**ajm-1 – Apical junction molecule ajm-1 in Caenorhabditis elegans**

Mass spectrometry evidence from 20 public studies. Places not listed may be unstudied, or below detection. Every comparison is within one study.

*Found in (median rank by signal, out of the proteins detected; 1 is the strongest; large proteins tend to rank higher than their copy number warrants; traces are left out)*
• young adult	rank 600 of 5200 (2 studies)
• whole animal	rank 1200 of 5000 (3 studies, 1000 to 1700)
• whole organism	rank 1700 of 3800 (7 studies, 160 to 2400)
• L4 larva	rank 2200 of 6000 (1 study)
• gravid adult	rank 2100 of 3400 (1 study)
• whole body	rank 2900 of 5100 (5 studies, 1400 to 3700)

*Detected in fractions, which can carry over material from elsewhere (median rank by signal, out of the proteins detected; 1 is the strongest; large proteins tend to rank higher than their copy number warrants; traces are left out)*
• whole animal, insoluble fraction	rank 600 of 3900 (1 study)

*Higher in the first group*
• UV-B (60 mJ/cm2, 6 h) vs mock treatment, in whole L1 larvae of Caenorhabditis elegans (wild type N2): 1.6x (n=5)
• UV-B (60 mJ/cm2, 6 h) vs mock treatment, in whole L1 larvae of Caenorhabditis elegans lin-52(n771) mutants: 1.6x (n=5)
• day 6 vs day 0, wild type, in insoluble protein aggregates from Caenorhabditis elegans: 2.2x (n=3)
• 200 µg/mL silica nanoparticles vs water mock control, in whole 4-day-old adult Caenorhabditis elegans EG1285 unc-47p::GFP GABAergic reporter worms: 1.7x (n=6)

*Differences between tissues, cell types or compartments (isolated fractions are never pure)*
• gonad vs intestine, tissue pooled from five worms, in Caenorhabditis elegans: quantified only in intestine, 5 worms (n=4)